## cspB – Putative major cold shock protein in Pseudomonas aeruginosa

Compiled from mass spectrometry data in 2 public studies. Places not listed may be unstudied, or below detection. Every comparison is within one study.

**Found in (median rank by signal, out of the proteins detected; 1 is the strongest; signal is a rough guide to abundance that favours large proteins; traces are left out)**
• pellicle biofilm: #330 of 1800 (1 study)

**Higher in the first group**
• transition to carbon starvation (immediately after switch) vs 48 h nitrogen starvation — Pseudomonas aeruginosa UCBPP-PA14 cells in MOPS minimal medium — 1.6-fold (n=4)
• nutrient-replete growth vs 48 h nitrogen starvation — Pseudomonas aeruginosa UCBPP-PA14 cells in MOPS minimal medium — 1.9-fold (n=4)